== Homo sapiens PCDHA12 – Protocadherin alpha-12 ==

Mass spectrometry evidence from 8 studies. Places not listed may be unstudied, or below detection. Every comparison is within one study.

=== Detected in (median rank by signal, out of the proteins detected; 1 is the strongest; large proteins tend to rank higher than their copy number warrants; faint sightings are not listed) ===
induced neurons  no. 5300 of 8000 (2 studies, 3900 to 6600)
PC-3 cells  no. 6300 of 9000 (1 study)

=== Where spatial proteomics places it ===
nucleus (UniProt gives cell membrane)  NCI-H1975 cells
endoplasmic reticulum (UniProt gives cell membrane)  iNeurons

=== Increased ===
Torin plus ATR inhibitor vs Torin alone, in cultured human cells (FamB set): 1.6x (n=4)
day 60 vs day 5 of maturation, wild type, in human iPSC-derived cardiomyocytes: quantified only in WT day 60 flat (n=3)
day 10 of neuronal differentiation vs undifferentiated iPSCs, in human KOLF2.1J iPSCs differentiated into neurons in culture: 2x (n=5)
day 14 of neuronal differentiation vs undifferentiated iPSCs, in human KOLF2.1J iPSCs differentiated into neurons in culture: 2.5x (n=5)
day 21 of neuronal differentiation vs undifferentiated iPSCs, in human KOLF2.1J iPSCs differentiated into neurons in culture: 2.6x (n=5)
day 28 of neuronal differentiation vs undifferentiated iPSCs, in human KOLF2.1J iPSCs differentiated into neurons in culture: 2x (n=5)

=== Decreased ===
day 3 of neuronal differentiation vs undifferentiated iPSCs, in human KOLF2.1J iPSCs differentiated into neurons in culture: 3x (n=5)
IFN-γ (24 h) vs no IFN-γ, both with PTP4A1 siRNA, in human NCI-H1944 lung adenocarcinoma cells: 1.3x (n=3)